Title: Human THP-1 macrophages 12 h after infection with modified vaccinia Ankara, compared with mock infection (rows 1–376 of 1881)

Human THP-1 monocytes were turned into macrophage-like cells with PMA and infected with modified vaccinia Ankara (MVA), a non-replicating vaccinia vaccine strain, or mock-infected, then harvested at 12 h. In macrophages, MVA activates the inflammasome and can trigger pyroptotic cell death.

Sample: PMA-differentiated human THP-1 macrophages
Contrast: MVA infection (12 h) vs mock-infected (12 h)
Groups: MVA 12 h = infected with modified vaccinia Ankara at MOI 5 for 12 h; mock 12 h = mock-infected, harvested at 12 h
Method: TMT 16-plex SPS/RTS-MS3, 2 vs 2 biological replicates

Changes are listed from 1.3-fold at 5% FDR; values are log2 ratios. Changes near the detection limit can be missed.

Of 7234 proteins compared, 1012 were higher and 869 lower in “MVA 12 h” than in “mock 12 h”.

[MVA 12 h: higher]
MVA074, Putative 49.8k protein from Vaccinia virus  +11.1
OPG084, RNA helicase NPH-II from Vaccinia virus  +9.8
OPG088, Glutaredoxin-2 from Vaccinia virus  +9.4
OPG146, Protein OPG146 from Vaccinia virus  +9.1
MVA142, Putative 14.4k protein from Vaccinia virus  +9.1
OPG135, Virion membrane protein OPG135 from Vaccinia virus  +9.0
MVA179, Putative 8.5k protein from Vaccinia virus  +8.9
OPG112, Late protein OPG112 from Vaccinia virus  +8.8
OPG155, Envelope protein OPG155 from Vaccinia virus  +8.7
MVA174, Ankyrin-like from Vaccinia virus  +8.6
MVA072, IBT-dependent protein from Vaccinia virus  +8.5
OPG056, Protein OPG056 from Vaccinia virus  +8.5
MVA006L, Protein C10 from Vaccinia virus  +8.4
OPG080, Ribonucleoside-diphosphate reductase large subunit from Vaccinia virus  +8.2
MVA037, IActA-like proline repeat-containing protein from Vaccinia virus  +8.1
MVA115, 39kDa core protein from Vaccinia virus  +8.1
MVA148, Putative 29.8k protein from Vaccinia virus  +8.1
OPG066, DNA-directed RNA polymerase 30 kDa polypeptide from Vaccinia virus  +8.1
OPG187, B1 kinase from Vaccinia virus  +8.0
OPG075, Glutaredoxin-1 from Vaccinia virus  +7.8
MVA128, 23k IMV membrane protein from Vaccinia virus  +7.8
OPG137, Protein OPG137 from Vaccinia virus  +7.6
OPG077, Telomere-binding protein OPG077 from Vaccinia virus  +7.5
OPG102, Cap-specific mRNA (nucleoside-2'-O-)-methyltransferase from Vaccinia virus  +7.4
OPG180, DNA ligase from Vaccinia virus  +7.4
OPG113, mRNA-capping enzyme catalytic subunit from Vaccinia virus  +7.4
MVA129R, Transcript termination protein A18 from Vaccinia virus  +7.3
VITF3L, Intermediate transcription factor 3 large subunit from Vaccinia virus  +7.2
OPG054, Serine/threonine-protein kinase 2 from Vaccinia virus  +7.2
MVA189, Putative 21.7k protein from Vaccinia virus  +7.2
OPG190, Protein OPG190 from Vaccinia virus  +7.2
RPO132, DNA-directed RNA polymerase 133 kDa polypeptide from Vaccinia virus  +7.1
ACAM3000_MVA_187, IFN-alpha/beta-receptor-like secreted glycoprotein from Vaccinia virus  +7.1
MVA145, EEV glycoprotein from Vaccinia virus  +7.1
OPG125, Scaffold protein OPG125 from Vaccinia virus  +7.1
OPG044, Protein K7 from Vaccinia virus  +7.1
ACAM3000_MVA_176, Soluble interferon-gamma receptor-like from Vaccinia virus  +7.1
OPG071, DNA polymerase from Vaccinia virus  +7.0
OPG101, Thymidine kinase from Vaccinia virus  +7.0
RAP94, RNA polymerase-associated transcription-specificity factor RAP94 from Vaccinia virus  +7.0
OPG138, 25 kDa core protein OPG138 from Vaccinia virus  +7.0
MVA132R, DNA polymerase processivity factor component A20 from Vaccinia virus  +7.0
OPG185, Protein OPG185 from Vaccinia virus  +6.9
MVA036, Protein F7 from Vaccinia virus  +6.9
OPG085, Metalloendopeptidase OPG085 from Vaccinia virus  +6.9
OPG105, DNA-directed RNA polymerase 147 kDa polypeptide from Vaccinia virus  +6.9
MVA152, C-type lectin-like type-II membrane protein from Vaccinia virus  +6.8
MVA068, Topoisomerase II from Vaccinia virus  +6.8
MVA055, Membrane protein from Vaccinia virus  +6.7
MVA117, Putative 43.1k protein from Vaccinia virus  +6.6
OPG057, Envelope phospholipase OPG057 from Vaccinia virus  +6.6
OPG094, Entry-fusion complex protein OPG094 from Vaccinia virus  +6.6
OPG119, DNA-directed RNA polymerase 18 kDa subunit from Vaccinia virus  +6.6
ACAM3000_MVA_059, CPXV078 protein from Vaccinia virus  +6.6
MVA053, Expressed protein with predicted Mr of 66,700 from Vaccinia virus  +6.6
MVA093, IMV heparin binding surface protein from Vaccinia virus  +6.6
MVA102, Primase D5 from Vaccinia virus  +6.6
ACAM3000_MVA_082, Protein OPG097 from Vaccinia virus  +6.5
MVA156, Putative 8.8k protein from Vaccinia virus  +6.5
MVA095, Late gene transcription factor VLTF-4 from Vaccinia virus  +6.5
OPG133, Early transcription factor 82 kDa subunit from Vaccinia virus  +6.5
ACAM3000_MVA_052, Protein E5 from Vaccinia virus  +6.5
MVA127L, Virion membrane protein A16 from Vaccinia virus  +6.5
TMK, Thymidylate kinase from Vaccinia virus  +6.5
MVA021, Alpha-amanitin sensitive protein from Vaccinia virus  +6.5
MVA019, Putative 18.2k protein from Vaccinia virus  +6.5
MVA046, Protein F16 from Vaccinia virus  +6.5
MVA049, Putative 85.9k protein from Vaccinia virus  +6.4
MVA047, 11k DNA binding phosphoprotein from Vaccinia virus  +6.4
OPG198, Pseudokinase OPG198 from Vaccinia virus  +6.4
MVA131L, Virion membrane protein A21 from Vaccinia virus  +6.4
ACAM3000_MVA_033, Pox_I6 domain-containing protein from Vaccinia virus  +6.3
OPG093, Late transcription factor 1 from Vaccinia virus  +6.3
OPG027, Interferon antagonist OPG027 from Vaccinia virus  +6.3
ACAM3000_MVA_121, Major core protein 4a precursor from Vaccinia virus  +6.2
OPG090, DNA-directed RNA polymerase 7 kDa subunit from Vaccinia virus  +6.2
OPG115, Core protein OPG115 from Vaccinia virus  +6.2
MVA159, Putative 27.6k protein from Vaccinia virus  +6.2
MVA091, Protein tyrosine/serin phosphatase from Vaccinia virus  +6.1
VLTF2, Viral late gene transcription factor 2 from Vaccinia virus  +6.1
OPG131, DNA-directed RNA polymerase 19 kDa subunit from Vaccinia virus  +6.1
MVA083, 25 kDa major core protein from Vaccinia virus  +6.1
OPG127, Viral late gene transcription factor 3 from Vaccinia virus  +6.1
MVA077L, Assembly protein G7 from Vaccinia virus  +6.1
MVA154R, Profilin from Vaccinia virus  +6.1
MVA008, Interleukin-18-binding protein from Vaccinia virus  +6.1
MVA144, EEV glycoprotein from Vaccinia virus  +6.0
MVA106, 25k mutT-like protein from Vaccinia virus  +6.0
ACAM3000_MVA_085, Virion protein from Vaccinia virus  +6.0
OPG048, Ribonucleoside-diphosphate reductase small chain from Vaccinia virus  +5.8
OPG174, 3 beta-hydroxysteroid dehydrogenase/Delta 5-->4-isomerase from Vaccinia virus  +5.8
OPG118, Early transcription factor 70 kDa subunit from Vaccinia virus  +5.7
OPG099, Entry-fusion complex associated protein OPG095 from Vaccinia virus  +5.7
MVA050, Double-stranded RNA binding protein from Vaccinia virus  +5.6
MVA114, Major core protein 4b from Vaccinia virus  +5.6
MVA109L, mRNA-capping enzyme regulatory subunit from Vaccinia virus  +5.6
NPH1, Nucleoside triphosphatase I from Vaccinia virus  +5.6
MVA088, DNA-directed RNA polymerase subunit from Vaccinia virus  +5.5
MVA147, EEV membrane protein from Vaccinia virus  +5.5
RPO35, DNA-directed RNA polymerase 35 kDa subunit from Vaccinia virus  +5.5
MVA186R, Ankyrin repeat protein B18 from Vaccinia virus  +5.4
MVA138, 14k membrane protein from Vaccinia virus  +5.4
MVA162R, Protein A49 from Vaccinia virus  +5.4
MVA099, 16.9k structural protein from Vaccinia virus  +5.3
OPG046, Deoxyuridine 5'-triphosphate nucleotidohydrolase from Vaccinia virus  +5.3
MVA064, 30k DNA binding phosphoprotein from Vaccinia virus  +5.2
NFKBIZ, NF-kappa-B inhibitor zeta from Homo sapiens  +5.0
MVA107, mRNA-decapping protein D10 from Vaccinia virus  +5.0
MVA025, DNA nicking-joining enzyme from Vaccinia virus  +4.8
MVA067, Putative 43.5k protein from Vaccinia virus  +4.8
MVA133R, Holliday junction resolvase from Vaccinia virus  +4.6
IFIT2, Interferon-induced protein with tetratricopeptide repeats 2 from Homo sapiens  +4.6
OPG045, Apoptosis regulator OPG045 from Vaccinia virus  +4.4
MVA175, 21kDa protein from Vaccinia virus  +4.3
MVA020, Fragment of 14k virulence factor from Vaccinia virus  +4.1
CSRP2, Cysteine and glycine-rich protein 2 from Homo sapiens  +3.5
PFN2, Profilin-2 from Homo sapiens  +3.4
OPG063, Poly(A) polymerase catalytic subunit from Vaccinia virus  +3.3
F10, Coagulation factor X from Homo sapiens  +3.3
DNAJB4, DnaJ homolog subfamily B member 4 from Homo sapiens  +3.3
OPG040, Superinfection exclusion protein from Vaccinia virus  +3.1
DNAH9, Dynein axonemal heavy chain 9 from Homo sapiens  +3.0
CLK1, Dual specificity protein kinase CLK1 from Homo sapiens  +3.0
PTGS2, Prostaglandin G/H synthase 2 from Homo sapiens  +2.8
EPHA2, Ephrin type-A receptor 2 from Homo sapiens  +2.7
IFIT3, Interferon-induced protein with tetratricopeptide repeats 3 from Homo sapiens  +2.5
GFOD1, Glucose-fructose oxidoreductase domain-containing protein 1 from Homo sapiens  +2.5
CCN2, CCN family member 2 from Homo sapiens  +2.5
TMOD2, Tropomodulin-2 from Homo sapiens  +2.4
HERC5, E3 ISG15--protein ligase HERC5 from Homo sapiens  +2.4
GPX3, Glutathione peroxidase 3 from Homo sapiens  +2.4
EML5, Echinoderm microtubule-associated protein-like 5 from Homo sapiens  +2.2
TOP1, DNA topoisomerase 1B from Vaccinia virus  +2.2
RRM2, Ribonucleoside-diphosphate reductase subunit M2 from Homo sapiens  +2.1
THBS4, Thrombospondin-4 from Homo sapiens  +2.1
FBLN1, Fibulin-1 from Homo sapiens  +2.1
IGF2, Insulin-like growth factor 2 from Homo sapiens  +2.1
CAVIN1, Caveolae-associated protein 1 from Homo sapiens  +2.1
C4A, Complement C4-A from Homo sapiens  +2.0
DUSP1, Dual specificity protein phosphatase 1 from Homo sapiens  +2.0
CLEC3B, Tetranectin from Homo sapiens  +2.0
RSAD2, S-adenosylmethionine-dependent nucleotide dehydratase RSAD2 from Homo sapiens  +1.9
CPN1, Carboxypeptidase N catalytic chain from Homo sapiens  +1.9
HAL, Histidine ammonia-lyase from Homo sapiens  +1.9
TNC, Tenascin from Homo sapiens  +1.9
CTSG, Cathepsin G from Homo sapiens  +1.9
DNAH11, Dynein axonemal heavy chain 11 from Homo sapiens  +1.9
OPG134, Intermediate transcription factor 3 small subunit from Vaccinia virus  +1.8
MMP2, 72 kDa type IV collagenase from Homo sapiens  +1.8
CFI, Complement factor I from Homo sapiens  +1.8
HABP2, Factor VII-activating protease from Homo sapiens  +1.8
SERPING1, Plasma protease C1 inhibitor from Homo sapiens  +1.8
ADAMTS4, A disintegrin and metalloproteinase with thrombospondin motifs 4 from Homo sapiens  +1.8
SLAMF7, SLAM family member 7 from Homo sapiens  +1.8
SLPI, Antileukoproteinase from Homo sapiens  +1.7
LMBRD2, G-protein coupled receptor-associated protein LMBRD2 from Homo sapiens  +1.7
POSTN, Periostin from Homo sapiens  +1.7
FLNA, Filamin-A from Homo sapiens  +1.7
COL3A1, Collagen alpha-1(III) chain from Homo sapiens  +1.7
SERPINF1, Pigment epithelium-derived factor from Homo sapiens  +1.6
COL1A2, Collagen alpha-2(I) chain from Homo sapiens  +1.6
PRG4, Proteoglycan 4 from Homo sapiens  +1.5
COL1A1, Collagen alpha-1(I) chain from Homo sapiens  +1.5
TTC31, Tetratricopeptide repeat protein 31 from Homo sapiens  +1.5
ISG20, Interferon-stimulated gene 20 kDa protein from Homo sapiens  +1.5
PROS1, Vitamin K-dependent protein S from Homo sapiens  +1.5
OASL, 2'-5'-oligoadenylate synthase-like protein from Homo sapiens  +1.5
ANGPTL3, Angiopoietin-related protein 3 from Homo sapiens  +1.4
TIMP2, Metalloproteinase inhibitor 2 from Homo sapiens  +1.4
TTN, Titin from Homo sapiens  +1.4
MAD2L2, Mitotic spindle assembly checkpoint protein MAD2B from Homo sapiens  +1.4
GM2A, Ganglioside GM2 activator from Homo sapiens  +1.4
TENT5A, Terminal nucleotidyltransferase 5A from Homo sapiens  +1.3
TIMP3, Metalloproteinase inhibitor 3 from Homo sapiens  +1.3
PLEKHG4, Puratrophin-1 from Homo sapiens  +1.3
STX11, Syntaxin-11 from Homo sapiens  +1.3
FAM162A, Protein FAM162A from Homo sapiens  +1.3
CEP44, Centrosomal protein of 44 kDa from Homo sapiens  +1.3
WDR70, WD repeat-containing protein 70 from Homo sapiens  +1.2
RNPC3, RNA-binding region-containing protein 3 from Homo sapiens  +1.2
H1-4, Histone H1.4 from Homo sapiens  +1.2
HGFAC, Hepatocyte growth factor activator serine protease from Homo sapiens  +1.2
NOCT, Nocturnin from Homo sapiens  +1.2
GDPGP1, GDP-D-glucose phosphorylase 1 from Homo sapiens  +1.2
TBPL2, TATA box-binding protein-like 2 from Homo sapiens  +1.2
HERC6, Probable E3 ubiquitin-protein ligase HERC6 from Homo sapiens  +1.2
EOGT, EGF domain-specific O-linked N-acetylglucosamine transferase from Homo sapiens  +1.2
PSMG4, Proteasome assembly chaperone 4 from Homo sapiens  +1.1

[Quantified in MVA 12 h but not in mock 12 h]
MVA057, Sulfhydryl oxidase  2/2 replicates

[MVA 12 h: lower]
ENC1, Ectoderm-neural cortex protein 1  -4.6
ZFAND5, AN1-type zinc finger protein 5  -4.6
NFKBIE, NF-kappa-B inhibitor epsilon  -4.2
CCND1, G1/S-specific cyclin-D1  -3.9
CDKN1A, Cyclin-dependent kinase inhibitor 1  -3.9
MID1IP1, Mid1-interacting protein 1  -3.8
DUSP6, Dual specificity protein phosphatase 6  -3.6
SPP1, Osteopontin  -3.5
BCL6, B-cell lymphoma 6 protein  -3.4
TIMP1, Metalloproteinase inhibitor 1  -3.4
SPINT1, Kunitz-type protease inhibitor 1  -3.4
RGS1, Regulator of G-protein signaling 1  -3.4
ABHD2, Monoacylglycerol lipase ABHD2  -3.3
SEMA7A, Semaphorin-7A  -3.3
CXXC5, CXXC-type zinc finger protein 5  -3.3
FBXO22, F-box only protein 22  -3.3
MMP1, Interstitial collagenase  -3.2
EXO5, Exonuclease V  -3.2
DENND4C, DENN domain-containing protein 4C  -3.2
TDO2, Tryptophan 2,3-dioxygenase  -2.9
UBE2S, Ubiquitin-conjugating enzyme E2 S  -2.9
IL6R, Interleukin-6 receptor subunit alpha  -2.8
TOB2, Protein Tob2  -2.7
CPE, Carboxypeptidase E  -2.7
IFITM10, Interferon-induced transmembrane protein 10  -2.7
RTL8C, Retrotransposon Gag-like protein 8C  -2.6
ADAMTS8, A disintegrin and metalloproteinase with thrombospondin motifs 8  -2.6
PAM, Peptidyl-glycine alpha-amidating monooxygenase  -2.6
LAPTM5, Lysosomal-associated transmembrane protein 5  -2.6
SGK1, Serine/threonine-protein kinase Sgk1  -2.6
HAVCR2, Hepatitis A virus cellular receptor 2  -2.5
JAG1, Protein jagged-1  -2.5
NRIP3, Nuclear receptor-interacting protein 3  -2.5
CSF1R, Macrophage colony-stimulating factor 1 receptor  -2.5
RBM18, Probable RNA-binding protein 18  -2.5
NRG1, Pro-neuregulin-1, membrane-bound isoform  -2.4
KLF3, Krueppel-like factor 3  -2.4
APLP2, Amyloid beta precursor like protein 2  -2.4
MTCL2, Microtubule cross-linking factor 2  -2.4
MMP9, Matrix metalloproteinase-9  -2.4
ZFAND6, AN1-type zinc finger protein 6  -2.4
CST3, Cystatin-C  -2.4
PJA2, E3 ubiquitin-protein ligase Praja-2  -2.3
RGCC, Regulator of cell cycle RGCC  -2.3
C14orf119, Uncharacterized protein C14orf119  -2.3
CD14, Monocyte differentiation antigen CD14  -2.3
DCSTAMP, Dendritic cell-specific transmembrane protein  -2.3
IL1B, Interleukin-1 beta  -2.2
HES1, Transcription factor HES-1  -2.2
PCDHGC3, Protocadherin gamma-C3  -2.2
REST, RE1-silencing transcription factor  -2.2
PRDM1, PR domain zinc finger protein 1  -2.2
DUSP5, Dual specificity protein phosphatase 5  -2.2
TRPC4AP, Short transient receptor potential channel 4-associated protein  -2.2
BBLN, Bublin coiled-coil protein  -2.2
MILR1, Allergin-1  -2.2
DERPC, Decreased expression in renal and prostate cancer protein  -2.2
HSPB7, Heat shock protein beta-7  -2.1
JUNB, Transcription factor JunB  -2.1
DENND6A, Protein DENND6A  -2.1
FEM1B, Protein fem-1 homolog B  -2.0
QSOX1, Sulfhydryl oxidase 1  -2.0
ZFP36, mRNA decay activator protein ZFP36  -2.0
SREBF2, Sterol regulatory element-binding protein 2  -2.0
CD4, T-cell surface glycoprotein CD4  -2.0
FAM204A, Protein FAM204A  -1.9
TRIM8, E3 ubiquitin-protein ligase TRIM8  -1.9
MMADHC, Cobalamin trafficking protein CblD  -1.9
AMD1, S-adenosylmethionine decarboxylase proenzyme  -1.9
ITM2B, Integral membrane protein 2B  -1.9
IFFO1, Non-homologous end joining factor IFFO1  -1.9
TOGARAM1, TOG array regulator of axonemal microtubules protein 1  -1.9
DOT1L, Histone-lysine N-methyltransferase, H3 lysine-79 specific  -1.9
FURIN, Furin  -1.9
SEZ6L2, Seizure 6-like protein 2  -1.9
ZNF217, Zinc finger protein 217  -1.9
UBL5, Ubiquitin-like protein 5  -1.9
GLG1, Golgi apparatus protein 1  -1.9
XAGE1A, X antigen family member 1  -1.9
ZNF385A, Zinc finger protein 385A  -1.9
SPA17, Sperm surface protein Sp17  -1.8
PIAS4, E3 SUMO-protein ligase PIAS4  -1.8
RNF8, E3 ubiquitin-protein ligase RNF8  -1.8
RBIS, Ribosomal biogenesis factor  -1.8
C1orf198, Uncharacterized protein C1orf198  -1.8
CUEDC2, CUE domain-containing protein 2  -1.8
CYP1B1, Cytochrome P450 1B1  -1.8
CALCOCO2, Calcium-binding and coiled-coil domain-containing protein 2  -1.8
USP1, Ubiquitin carboxyl-terminal hydrolase 1  -1.7
ZCCHC9, Zinc finger CCHC domain-containing protein 9  -1.7
LTBP2, Latent-transforming growth factor beta-binding protein 2  -1.7
MCL1, Induced myeloid leukemia cell differentiation protein Mcl-1  -1.7
PHLDA2, Pleckstrin homology-like domain family A member 2  -1.7
HMOX1, Heme oxygenase 1  -1.7
CEBPB, CCAAT/enhancer-binding protein beta  -1.7
CXCL8, Interleukin-8  -1.6
CHST15, Carbohydrate sulfotransferase 15  -1.6
C1orf43, Protein C1orf43  -1.6
EID1, EP300-interacting inhibitor of differentiation 1  -1.6
MEA1, Male-enhanced antigen 1  -1.6
CEMIP, Cell migration-inducing and hyaluronan-binding protein  -1.6
NRGN, Neurogranin  -1.6
CASP2, Caspase-2  -1.6
KLHL12, Kelch-like protein 12  -1.6
MLX, Max-like protein X  -1.5
GPC3, Glypican-3  -1.5
NFIL3, Nuclear factor interleukin-3-regulated protein  -1.5
COL6A2, Collagen alpha-2(VI) chain  -1.5
SMPD1, Sphingomyelin phosphodiesterase  -1.5
IFNGR1, Interferon gamma receptor 1  -1.5
CHI3L1, Chitinase-3-like protein 1  -1.5
MMP12, Macrophage metalloelastase  -1.5
BCOR, BCL-6 corepressor  -1.5
RUNDC1, RUN domain-containing protein 1  -1.5
SMTN, Smoothelin  -1.5
PRR14L, Protein PRR14L  -1.5
CCDC137, Coiled-coil domain-containing protein 137  -1.5
LRP10, Low-density lipoprotein receptor-related protein 10  -1.4
DNAJC15, DnaJ homolog subfamily C member 15  -1.4
MRC2, C-type mannose receptor 2  -1.4
TRIM13, E3 ubiquitin-protein ligase TRIM13  -1.4
CYP19A1, Aromatase  -1.4
ZBTB33, Transcriptional regulator Kaiso  -1.4
STK17A, Serine/threonine-protein kinase 17A  -1.4
SINHCAF, SIN3-HDAC complex-associated factor  -1.4
CLN5, Bis(monoacylglycero)phosphate synthase CLN5  -1.4
ZFP36L2, mRNA decay activator protein ZFP36L2  -1.4
LPL, Lipoprotein lipase  -1.4
CEBPG, CCAAT/enhancer-binding protein gamma  -1.4
SLX9, Ribosome biogenesis protein SLX9 homolog  -1.4
TNIP1, TNFAIP3-interacting protein 1  -1.4
RXRA, Retinoic acid receptor RXR-alpha  -1.4
PROSER3, Proline and serine-rich protein 3  -1.4
LRRC42, Leucine-rich repeat-containing protein 42  -1.3
SPATA2L, Spermatogenesis-associated protein 2-like protein  -1.3
RESF1, Retroelement silencing factor 1  -1.3
LILRB4, Leukocyte immunoglobulin-like receptor subfamily B member 4  -1.3
CD93, Complement component C1q receptor  -1.3
THAP11, THAP domain-containing protein 11  -1.3
ZBED6, Zinc finger BED domain-containing protein 6  -1.3
RBM23, Probable RNA-binding protein 23  -1.3
STK40, Serine/threonine-protein kinase 40  -1.3
GGA2, ADP-ribosylation factor-binding protein GGA2  -1.3
PANK3, Pantothenate kinase 3  -1.3
ITGB7, Integrin beta-7  -1.3
SERPINE1, Plasminogen activator inhibitor 1  -1.3
SPDL1, Protein Spindly  -1.3
CCDC59, Thyroid transcription factor 1-associated protein 26  -1.3
GPC1, Glypican-1  -1.3
POLE4, DNA polymerase epsilon subunit 4  -1.3
SDC2, Syndecan-2  -1.3
TSC22D1, TSC22 domain family protein 1  -1.3
CPD, Carboxypeptidase D  -1.3
TPGS1, Tubulin polyglutamylase complex subunit 1  -1.3
NEU1, Sialidase-1  -1.2
XPA, DNA repair protein complementing XP-A cells  -1.2
MAMLD1, Mastermind-like domain-containing protein 1  -1.2
RTF2, Replication termination factor 2  -1.2
TSPYL1, Testis-specific Y-encoded-like protein 1  -1.2
SPI1, Transcription factor PU.1  -1.2
LDLR, Low-density lipoprotein receptor  -1.2
PLAU, Urokinase-type plasminogen activator  -1.2
TTC38, Tetratricopeptide repeat protein 38  -1.2
PAIP2, Polyadenylate-binding protein-interacting protein 2  -1.2
POMP, Proteasome maturation protein  -1.2
MORF4L1, Mortality factor 4-like protein 1  -1.2
CTSB, Cathepsin B  -1.2
JARID2, Protein Jumonji  -1.2
EMILIN2, EMILIN-2  -1.2
ETNK1, Ethanolamine kinase 1  -1.2
RUSC2, AP-4 complex accessory subunit RUSC2  -1.2
TGOLN2, Trans-Golgi network integral membrane protein 2  -1.2
RPS19BP1, Active regulator of SIRT1  -1.2
ETS1, Protein C-ets-1  -1.2
CCNDBP1, Cyclin-D1-binding protein 1  -1.2
DUSP4, Dual specificity protein phosphatase 4  -1.2
RNF166, E3 ubiquitin-protein ligase RNF166  -1.1
SLC39A14, Metal cation symporter ZIP14  -1.1
ELF4, ETS-related transcription factor Elf-4  -1.1
PYGO2, Pygopus homolog 2  -1.1
SPIN1, Spindlin-1  -1.1
MAML2, Mastermind-like protein 2  -1.1
IRF2BP2, Interferon regulatory factor 2-binding protein 2  -1.1
TXNIP, Thioredoxin-interacting protein  -1.1
ALAS1, 5-aminolevulinate synthase, non-specific, mitochondrial  -1.1
HMGCR, 3-hydroxy-3-methylglutaryl-coenzyme A reductase  -1.1
PHLDA3, Pleckstrin homology-like domain family A member 3  -1.1

The viral proteins that rise include virion membrane and envelope proteins and glutaredoxins as well as early enzymes, showing that post-replicative viral genes are expressed in these cells. The host proteins that drop include short-lived regulators such as ENC1, ZFAND5, NF-kappa-B inhibitor epsilon, cyclin D1, p21 and DUSP6. Histone and mitochondrial proteins tend to rise overall, which may partly reflect loss of cytoplasmic content from dying cells rather than increased synthesis.